Title: OsJ_35287 (TLDc domain-containing protein), Oryza sativa

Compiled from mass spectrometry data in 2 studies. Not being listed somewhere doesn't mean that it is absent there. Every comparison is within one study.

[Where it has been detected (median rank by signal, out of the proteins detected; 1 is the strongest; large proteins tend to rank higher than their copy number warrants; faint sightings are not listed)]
- leaf; rank 3400 of 7800 (1 study)

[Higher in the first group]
- 150 mM NaCl (12 h) vs untreated, in leaves of two-week-old hydroponically grown rice plants: 3.3-fold (n=3)

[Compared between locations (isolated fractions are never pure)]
- seed vs leaf, in Oryza sativa: 4.2-fold lower (n=3)